Small molecules in homemade cow's milk yogurt fermented with a Voskos culture

Researchers made yogurt at home by inoculating Horizon-brand cow's milk with a commercial Voskos yogurt, which supplied the lactic acid bacteria. Ethanol extracts were run by reverse-phase liquid chromatography and tandem mass spectrometry in positive ion mode, and compounds were named by matching fragment spectra to libraries.

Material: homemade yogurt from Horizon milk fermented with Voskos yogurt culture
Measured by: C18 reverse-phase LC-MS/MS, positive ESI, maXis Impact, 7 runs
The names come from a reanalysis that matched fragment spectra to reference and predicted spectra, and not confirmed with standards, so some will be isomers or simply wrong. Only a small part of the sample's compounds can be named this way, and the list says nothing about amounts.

Lumichrome — found in 7 of 7 runs
Tryptophan — found in 7 of 7 runs
Glycerophosphocholine — found in 6 of 7 runs
Riboflavin — found in 6 of 7 runs
N6-Threonylcarbamoyladenosine — found in 4 of 7 runs
Pantothenic acid — found in 3 of 7 runs

Several B vitamins or their derivatives were identified, including riboflavin, lumichrome and pantothenic acid, all of which milk supplies. N6-threonylcarbamoyladenosine is a modified nucleoside from transfer RNA, which could originate from bacterial or milk cells.